## Proteome of human BEAS-2B bronchial epithelial cells after 24 h of 5 µM sodium arsenite

Human BEAS-2B bronchial epithelial cells were exposed to 5 µM sodium arsenite for 24 hours and compared with untreated cells. Trivalent arsenic reacts with cysteine thiols, generates reactive oxygen species and disturbs protein folding. It activates the NRF2 antioxidant response and heat-shock pathways, and it is a weaker inducer of metallothioneins than cadmium.

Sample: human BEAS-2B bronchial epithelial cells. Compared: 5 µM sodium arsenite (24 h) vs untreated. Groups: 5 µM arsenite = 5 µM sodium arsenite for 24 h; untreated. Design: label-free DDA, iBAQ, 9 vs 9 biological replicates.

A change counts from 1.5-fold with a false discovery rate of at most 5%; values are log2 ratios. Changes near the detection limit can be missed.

Of 2739 proteins compared, 11 were higher and 11 lower in “5 µM arsenite” than in “untreated”.

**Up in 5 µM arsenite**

| symbol | protein id | log2 fold change | consistent replicates |
| --- | --- | --- | --- |
| MT1X | P80297 | +2.3 | 3/3 |
| MT2A/MT1M/MT1G | P02795 | +1.9 | 9/9 |
| GOLGA3 | Q08378 | +1.7 | 8/8 |
| DNAJB4 | Q9UDY4 | +1.2 | 9/9 |
| CHORDC1 | Q9UHD1 | +0.9 | 9/9 |
| HSPA1B/HSPA1A | P0DMV9 | +0.9 | 9/9 |
| HSPH1 | Q92598 | +0.8 | 9/9 |
| SQSTM1 | Q13501 | +0.8 | 9/9 |
| GARS1 | P41250 | +0.7 | 9/9 |
| UAP1 | Q16222 | +0.7 | 9/9 |
| FKBP4 | Q02790 | +0.7 | 9/9 |

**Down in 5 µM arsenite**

| gene | accession | log2 fold change | consistent replicates |
| --- | --- | --- | --- |
| PLAA | Q9Y263 | -2.4 | 4/4 |
| MKI67 | P46013 | -1.7 | 9/9 |
| GNAI3 | P08754 | -1.5 | 9/9 |
| HUWE1 | Q7Z6Z7 | -1.2 | 9/9 |
| SMC4 | Q9NTJ3 | -1.1 | 8/9 |
| GLUL | P15104 | -0.9 | 9/9 |
| RNH1 | P13489 | -0.9 | 9/9 |
| ATXN10 | Q9UBB4 | -0.8 | 9/9 |
| LSS | P48449 | -0.8 | 9/9 |
| DCLK1 | Q5VZY9 | -0.7 | 9/9 |

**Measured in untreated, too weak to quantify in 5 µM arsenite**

| gene | accession | replicates detected |
| --- | --- | --- |
| TXNL1 | O43396 | 9/9 |

Metallothioneins rise 4- to 5-fold, alongside a set of chaperones (HSP70, HSP105, DNAJB4, CHORDC1, FKBP4) and the autophagy receptor SQSTM1, an NRF2 target. Ki-67 and the condensin subunit SMC4 fall, consistent with reduced proliferation.